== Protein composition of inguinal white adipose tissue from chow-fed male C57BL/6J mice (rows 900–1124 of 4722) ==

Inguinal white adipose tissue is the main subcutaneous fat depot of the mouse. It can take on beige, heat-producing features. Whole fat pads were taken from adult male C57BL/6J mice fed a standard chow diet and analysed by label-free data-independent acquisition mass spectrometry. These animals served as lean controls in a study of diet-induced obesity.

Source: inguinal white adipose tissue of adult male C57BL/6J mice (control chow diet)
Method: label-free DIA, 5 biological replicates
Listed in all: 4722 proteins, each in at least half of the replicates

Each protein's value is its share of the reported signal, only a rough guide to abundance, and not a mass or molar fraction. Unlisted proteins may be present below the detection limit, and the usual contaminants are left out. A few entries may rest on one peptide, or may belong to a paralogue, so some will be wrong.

Ddah2 (Putative hydrolase DDAH2) [Q99LD8]; 0.013%
Procr (Endothelial protein C receptor) [Q64695]; 0.013%
Aco1 (Cytoplasmic aconitate hydratase) [P28271]; 0.013%
Prkar2b (cAMP-dependent protein kinase type II-beta regulatory subunit) [P31324]; 0.013%
Ugdh (UDP-glucose 6-dehydrogenase) [O70475]; 0.013%
Ptms (Parathymosin) [Q9D0J8]; 0.013%
Agpat3 (1-acyl-sn-glycerol-3-phosphate acyltransferase gamma) [Q9D517]; 0.013%
Bpgm (Bisphosphoglycerate mutase) [P15327]; 0.013%
Nudc (Nuclear migration protein nudC) [O35685]; 0.013%
Ranbp1 (Ran-specific GTPase-activating protein) [P34022]; 0.013%
Hdlbp (Vigilin) [Q8VDJ3]; 0.013%
Hk1 (Hexokinase-1) [P17710]; 0.013%
Rpl10l/Rpl10 (Large ribosomal subunit protein uL16-like) [P86048]; 0.013%
Atp6v1b2 (V-type proton ATPase subunit B, brain isoform) [P62814]; 0.013%
Sgcd (Delta-sarcoglycan) [P82347]; 0.013%
Dbnl (Drebrin-like protein) [Q62418]; 0.013%
Cma1 (Chymase) [P21844]; 0.013%
Iars2 (Isoleucine--tRNA ligase, mitochondrial) [Q8BIJ6]; 0.013%
Psmb1 (Proteasome subunit beta type-1) [O09061]; 0.013%
Pml (Protein PML) [Q60953]; 0.013%
H2bc7/H2bc14/H2bc3/… (Histone H2B type 1-F/J/L) [P10853]; 0.013%
Dgat1 (Diacylglycerol O-acyltransferase 1) [Q9Z2A7]; 0.013%
Hspa1b/Hspa1a (Heat shock 70 kDa protein 1B) [P17879]; 0.013%
Blmh (Bleomycin hydrolase) [Q8R016]; 0.013%
Lyn (Tyrosine-protein kinase Lyn) [P25911]; 0.013%
Hnrnpul2 (Heterogeneous nuclear ribonucleoprotein U-like protein 2) [Q00PI9]; 0.013%
Akr1c13 (Aldo-keto reductase family 1 member C13) [Q8VC28]; 0.013%
Mri1 (Methylthioribose-1-phosphate isomerase) [Q9CQT1]; 0.013%
Rpl15 (Large ribosomal subunit protein eL15) [Q9CZM2]; 0.013%
Ptbp1 (Polypyrimidine tract-binding protein 1) [P17225]; 0.013%
Snx6 (Sorting nexin-6) [Q6P8X1]; 0.013%
Ddb1 (DNA damage-binding protein 1) [Q3U1J4]; 0.013%
Ap2m1 (AP-2 complex subunit mu) [P84091]; 0.013%
Sacm1l (Phosphatidylinositol-3-phosphatase SAC1) [Q9EP69]; 0.013%
Adhfe1 (Hydroxyacid-oxoacid transhydrogenase, mitochondrial) [Q8R0N6]; 0.013%
Tap2 (Antigen peptide transporter 2) [P36371]; 0.013%
Copb1 (Coatomer subunit beta) [Q9JIF7]; 0.012%
Bckdhb (2-oxoisovalerate dehydrogenase subunit beta, mitochondrial) [Q6P3A8]; 0.012%
Erap1 (Endoplasmic reticulum aminopeptidase 1) [Q9EQH2]; 0.012%
Gimap4 (GTPase IMAP family member 4) [Q99JY3]; 0.012%
Rab10 (Ras-related protein Rab-10) [P61027]; 0.012%
Fbl (rRNA 2'-O-methyltransferase fibrillarin) [P35550]; 0.012%
Hras (GTPase HRas) [Q61411]; 0.012%
Lpcat3 (Lysophospholipid acyltransferase 5) [Q91V01]; 0.012%
Acaa1a (3-ketoacyl-CoA thiolase A, peroxisomal) [Q921H8]; 0.012%
Safb (Scaffold attachment factor B1) [D3YXK2]; 0.012%
Ndufb5 (NADH dehydrogenase [ubiquinone] 1 beta subcomplex subunit 5, mitochondrial) [Q9CQH3]; 0.012%
Creld1 (Protein disulfide isomerase Creld1) [Q91XD7]; 0.012%
Nudt5 (ADP-sugar pyrophosphatase) [Q9JKX6]; 0.012%
Fkbp5 (Peptidyl-prolyl cis-trans isomerase FKBP5) [Q64378]; 0.012%
Lrp1 (Prolow-density lipoprotein receptor-related protein 1) [Q91ZX7]; 0.012%
Lonp1 (Lon protease homolog, mitochondrial) [Q8CGK3]; 0.012%
Itih1 (Inter-alpha-trypsin inhibitor heavy chain H1) [Q61702]; 0.012%
Ephx1 (Epoxide hydrolase 1) [Q9D379]; 0.012%
L3hypdh (Trans-L-3-hydroxyproline dehydratase) [Q9CXA2]; 0.012%
Psmb7 (Proteasome subunit beta type-7) [P70195]; 0.012%
Cr1l (Complement component receptor 1-like protein) [Q64735]; 0.012%
Ywhah (14-3-3 protein eta) [P68510]; 0.012%
Ldb3 (LIM domain-binding protein 3) [Q9JKS4]; 0.012%
Efhd2 (EF-hand domain-containing protein D2) [Q9D8Y0]; 0.012%
Ddx3x (ATP-dependent RNA helicase DDX3X) [Q62167]; 0.012%
Get3 (ATPase GET3) [O54984]; 0.012%
Numa1 (Nuclear mitotic apparatus protein 1) [E9Q7G0]; 0.012%
Yes1 (Tyrosine-protein kinase Yes) [Q04736]; 0.012%
Flot1 (Flotillin-1) [O08917]; 0.012%
Letm1 (Mitochondrial proton/calcium exchanger protein) [Q9Z2I0]; 0.012%
Apool (MICOS complex subunit Mic27) [Q78IK4]; 0.012%
Ppm1a (Protein phosphatase 1A) [P49443]; 0.012%
Ptgr2 (Prostaglandin reductase 2) [Q8VDQ1]; 0.012%
Mapk1 (Mitogen-activated protein kinase 1) [P63085]; 0.012%
Ppp1r7 (Protein phosphatase 1 regulatory subunit 7) [Q3UM45]; 0.012%
Rpl24 (Large ribosomal subunit protein eL24) [Q8BP67]; 0.012%
Mylk (Myosin light chain kinase, smooth muscle) [Q6PDN3]; 0.012%
Lpl (Lipoprotein lipase) [P11152]; 0.012%
Gnaq (Guanine nucleotide-binding protein G(q) subunit alpha) [P21279]; 0.012%
Hars1 (Histidine--tRNA ligase, cytoplasmic) [Q61035]; 0.012%
Atp6v1e1 (V-type proton ATPase subunit E 1) [P50518]; 0.012%
Prxl2a (Peroxiredoxin-like 2A) [Q9CYH2]; 0.012%
Ube2d3/Ube2d2/Ube2d2b (Ubiquitin-conjugating enzyme E2 D3) [P61079]; 0.012%
Tm9sf3 (Transmembrane 9 superfamily member 3) [Q9ET30]; 0.012%
Dpp4 (Dipeptidyl peptidase 4) [P28843]; 0.012%
Atp1b3 (Sodium/potassium-transporting ATPase subunit beta-3) [P97370]; 0.012%
Gak (Cyclin-G-associated kinase) [Q99KY4]; 0.012%
Ube2l3 (Ubiquitin-conjugating enzyme E2 L3) [P68037]; 0.012%
Ruvbl2 (RuvB-like 2) [Q9WTM5]; 0.012%
Rps10 (Small ribosomal subunit protein eS10) [P63325]; 0.012%
Snrpb/Snrpn (Small nuclear ribonucleoprotein-associated protein B) [P27048]; 0.012%
Mapk3 (Mitogen-activated protein kinase 3) [Q63844]; 0.012%
Cyc1 (Cytochrome c1, heme protein, mitochondrial) [Q9D0M3]; 0.012%
Tmem258 (Dolichyl-diphosphooligosaccharide--protein glycosyltransferase subunit TMEM258) [P61166]; 0.012%
Nefm (Neurofilament medium polypeptide) [P08553]; 0.012%
Tmod3 (Tropomodulin-3) [Q9JHJ0]; 0.012%
Rtcb (RNA-splicing ligase RtcB homolog) [Q99LF4]; 0.012%
Rad23b (UV excision repair protein RAD23 homolog B) [P54728]; 0.012%
Ttn (Titin) [A2ASS6]; 0.012%
Cdh13 (Cadherin-13) [Q9WTR5]; 0.012%
Acacb (Acetyl-CoA carboxylase 2) [E9Q4Z2]; 0.012%
C8a (Complement component C8 alpha chain) [Q8K182]; 0.012%
Abhd15 (Protein ABHD15) [Q5F2F2]; 0.012%
Nras (GTPase NRas) [P08556]; 0.012%
Kif5b (Kinesin-1 heavy chain) [Q61768]; 0.012%
Gpd1l (Glycerol-3-phosphate dehydrogenase 1-like protein) [Q3ULJ0]; 0.011%
Eif3b (Eukaryotic translation initiation factor 3 subunit B) [Q8JZQ9]; 0.011%
Ilk (Scaffold protein ILK) [O55222]; 0.011%
Clint1 (Clathrin interactor 1) [Q99KN9]; 0.011%
Rpl28 (Large ribosomal subunit protein eL28) [P41105]; 0.011%
Ipo7 (Importin-7) [Q9EPL8]; 0.011%
Septin9 (Septin-9) [Q80UG5]; 0.011%
Fkbp4 (Peptidyl-prolyl cis-trans isomerase FKBP4) [P30416]; 0.011%
Ruvbl1 (RuvB-like 1) [P60122]; 0.011%
Stat5a (Signal transducer and activator of transcription 5A) [P42230]; 0.011%
Hspa2 (Heat shock-related 70 kDa protein 2) [P17156]; 0.011%
Serpinf1 (Pigment epithelium-derived factor) [P97298]; 0.011%
Lgals3 (Galectin-3) [P16110]; 0.011%
Bzw1 (eIF5-mimic protein 2) [Q9CQC6]; 0.011%
Uggt1 (UDP-glucose:glycoprotein glucosyltransferase 1) [Q6P5E4]; 0.011%
Vdac3 (Non-selective voltage-gated ion channel VDAC3) [Q60931]; 0.011%
Bst2 (Bone marrow stromal antigen 2) [Q8R2Q8]; 0.011%
Sccpdh (Saccharopine dehydrogenase-like oxidoreductase) [Q8R127]; 0.011%
Fabp1 (Fatty acid-binding protein, liver) [P12710]; 0.011%
Atp5pf (ATP synthase peripheral stalk subunit F6, mitochondrial) [P97450]; 0.011%
Rbp4 (Retinol-binding protein 4) [Q00724]; 0.011%
Slc16a1 (Monocarboxylate transporter 1) [P53986]; 0.011%
Cpne3 (Copine-3) [Q8BT60]; 0.011%
Rps20 (Small ribosomal subunit protein uS10) [P60867]; 0.011%
Gabpa (GA-binding protein alpha chain) [Q00422]; 0.011%
Adsl (Adenylosuccinate lyase) [P54822]; 0.011%
Acad9 (Complex I assembly factor ACAD9, mitochondrial) [Q8JZN5]; 0.011%
Samm50 (Sorting and assembly machinery component 50 homolog) [Q8BGH2]; 0.011%
Hnrnph1 (Heterogeneous nuclear ribonucleoprotein H) [O35737]; 0.011%
Ckap4 (Cytoskeleton-associated protein 4) [Q8BMK4]; 0.011%
Gstt2 (Glutathione S-transferase theta-2) [Q61133]; 0.011%
Rbbp7 (Histone-binding protein RBBP7) [Q60973]; 0.011%
Colec12 (Collectin-12) [Q8K4Q8]; 0.011%
Ddx1 (ATP-dependent RNA helicase DDX1) [Q91VR5]; 0.011%
Tnpo1 (Transportin-1) [Q8BFY9]; 0.011%
Sfxn1 (Sideroflexin-1) [Q99JR1]; 0.011%
Cacybp (Calcyclin-binding protein) [Q9CXW3]; 0.011%
Sec61a1 (Protein transport protein Sec61 subunit alpha isoform 1) [P61620]; 0.011%
Atp2b1 (Plasma membrane calcium-transporting ATPase 1) [G5E829]; 0.011%
Uso1 (General vesicular transport factor p115) [Q9Z1Z0]; 0.011%
Crkl (Crk-like protein) [P47941]; 0.011%
Cyp4b1 (Cytochrome P450 4B1) [Q64462]; 0.011%
Ldah (Lipid droplet-associated hydrolase) [Q8BVA5]; 0.011%
Hint2 (Adenosine 5'-monophosphoramidase HINT2) [Q9D0S9]; 0.011%
Cdipt (CDP-diacylglycerol--inositol 3-phosphatidyltransferase) [Q8VDP6]; 0.011%
Enpep (Glutamyl aminopeptidase) [P16406]; 0.011%
Rbm14 (RNA-binding protein 14) [Q8C2Q3]; 0.011%
Ecm1 (Extracellular matrix protein 1) [Q61508]; 0.011%
Lyve1 (Lymphatic vessel endothelial hyaluronic acid receptor 1) [Q8BHC0]; 0.011%
Ms4a1 (B-lymphocyte antigen CD20) [P19437]; 0.011%
Copg1 (Coatomer subunit gamma-1) [Q9QZE5]; 0.011%
Add1 (Alpha-adducin) [Q9QYC0]; 0.011%
Sort1 (Sortilin) [Q6PHU5]; 0.011%
Hspa12a (Heat shock 70 kDa protein 12A) [Q8K0U4]; 0.011%
Aspa (Aspartoacylase) [Q8R3P0]; 0.011%
Pgp (Glycerol-3-phosphate phosphatase) [Q8CHP8]; 0.011%
Eif2s2 (Eukaryotic translation initiation factor 2 subunit 2) [Q99L45]; 0.011%
Siglec1 (Sialoadhesin) [Q62230]; 0.011%
Psma2 (Proteasome subunit alpha type-2) [P49722]; 0.011%
Pnpla2 (Patatin-like phospholipase domain-containing protein 2) [Q8BJ56]; 0.011%
Strap (Serine-threonine kinase receptor-associated protein) [Q9Z1Z2]; 0.011%
Uap1l1 (UDP-N-acetylhexosamine pyrophosphorylase-like protein 1) [Q3TW96]; 0.011%
Rab21 (Ras-related protein Rab-21) [P35282]; 0.011%
Isoc2a (Isochorismatase domain-containing protein 2A) [P85094]; 0.011%
Eml2 (Echinoderm microtubule-associated protein-like 2) [Q7TNG5]; 0.011%
Actbl2 (Beta-actin-like protein 2) [Q8BFZ3]; 0.011%
Rars1 (Arginine--tRNA ligase, cytoplasmic) [Q9D0I9]; 0.011%
Nsfl1c (NSFL1 cofactor p47) [Q9CZ44]; 0.011%
Ugp2 (UTP--glucose-1-phosphate uridylyltransferase) [Q91ZJ5]; 0.011%
Ethe1 (Persulfide dioxygenase ETHE1, mitochondrial) [Q9DCM0]; 0.011%
Npepps (Puromycin-sensitive aminopeptidase) [Q11011]; 0.011%
Pcolce (Procollagen C-endopeptidase enhancer 1) [Q61398]; 0.011%
Arhgap1 (Rho GTPase-activating protein 1) [Q5FWK3]; 0.011%
Serping1 (Plasma protease C1 inhibitor) [P97290]; 0.011%
Sec13 (Protein SEC13 homolog) [Q9D1M0]; 0.011%
Add3 (Gamma-adducin) [Q9QYB5]; 0.011%
Mcts1 (Malignant T-cell-amplified sequence 1) [Q9DB27]; 0.011%
Lap3 (Cytosol aminopeptidase) [Q9CPY7]; 0.011%
Uqcrb (Cytochrome b-c1 complex subunit 7) [Q9D855]; 0.011%
Psmc5 (26S proteasome regulatory subunit 8) [P62196]; 0.01%
Basp1 (Brain acid soluble protein 1) [Q91XV3]; 0.01%
Marcksl1 (MARCKS-related protein) [P28667]; 0.01%
Gfpt1 (Glutamine--fructose-6-phosphate aminotransferase [isomerizing] 1) [P47856]; 0.01%
Dld (Dihydrolipoyl dehydrogenase, mitochondrial) [O08749]; 0.01%
Pfkm (ATP-dependent 6-phosphofructokinase, muscle type) [P47857]; 0.01%
Rps21 (Small ribosomal subunit protein eS21) [Q9CQR2]; 0.01%
P03987 (Ig gamma-3 chain C region); 0.01%
Ndufs7 (NADH dehydrogenase [ubiquinone] iron-sulfur protein 7, mitochondrial) [Q9DC70]; 0.01%
Dad1 (Dolichyl-diphosphooligosaccharide--protein glycosyltransferase subunit DAD1) [P61804]; 0.01%
Swap70 (Switch-associated protein 70) [Q6A028]; 0.01%
Cd74 (H-2 class II histocompatibility antigen gamma chain) [P04441]; 0.01%
Cygb (Cytoglobin) [Q9CX80]; 0.01%
Cmbl (Carboxymethylenebutenolidase homolog) [Q8R1G2]; 0.01%
Mtap (S-methyl-5'-thioadenosine phosphorylase) [Q9CQ65]; 0.01%
Cyp2f2 (Cytochrome P450 2F2) [P33267]; 0.01%
Rcc2 (Protein RCC2) [Q8BK67]; 0.01%
Flnb (Filamin-B) [Q80X90]; 0.01%
Pdlim5 (PDZ and LIM domain protein 5) [Q8CI51]; 0.01%
Serpina6 (Corticosteroid-binding globulin) [Q06770]; 0.01%
Eif5 (Eukaryotic translation initiation factor 5) [P59325]; 0.01%
Oplah (5-oxoprolinase) [Q8K010]; 0.01%
Pfkl (ATP-dependent 6-phosphofructokinase, liver type) [P12382]; 0.01%
Pcna (Proliferating cell nuclear antigen) [P17918]; 0.01%
Eif4e (Eukaryotic translation initiation factor 4E) [P63073]; 0.01%
Rabgap1 (Rab GTPase-activating protein 1) [A2AWA9]; 0.01%
Serpina3n (Serine protease inhibitor A3N) [Q91WP6]; 0.01%
Pfkp (ATP-dependent 6-phosphofructokinase, platelet type) [Q9WUA3]; 0.01%
Pcmt1 (Protein-L-isoaspartate(D-aspartate) O-methyltransferase) [P23506]; 0.01%
Psmd2 (26S proteasome non-ATPase regulatory subunit 2) [Q8VDM4]; 0.01%
Sirpa (Tyrosine-protein phosphatase non-receptor type substrate 1) [P97797]; 0.01%
Nampt (Nicotinamide phosphoribosyltransferase) [Q99KQ4]; 0.01%
Cse1l (Exportin-2) [Q9ERK4]; 0.01%
Myoz1 (Myozenin-1) [Q9JK37]; 0.01%, seen in 4 of 5
Nqo2 (Ribosyldihydronicotinamide dehydrogenase [quinone]) [Q9JI75]; 0.01%
Rimoc1 (RAB7A-interacting MON1-CCZ1 complex subunit 1) [Q8BR90]; 0.01%
Emc8 (ER membrane protein complex subunit 8) [O70378]; 0.01%
Serbp1 (SERPINE1 mRNA-binding protein 1) [Q9CY58]; 0.01%
Napa (Alpha-soluble NSF attachment protein) [Q9DB05]; 0.01%
Mrps22 (Small ribosomal subunit protein mS22) [Q9CXW2]; 0.01%
Lmnb2 (Lamin-B2) [P21619]; 0.01%
Snx3 (Sorting nexin-3) [O70492]; 0.01%
Acot7 (Cytosolic acyl coenzyme A thioester hydrolase) [Q91V12]; 0.0099%
Lrpap1 (Alpha-2-macroglobulin receptor-associated protein) [P55302]; 0.0099%
Hsd17b11 (Estradiol 17-beta-dehydrogenase 11) [Q9EQ06]; 0.0099%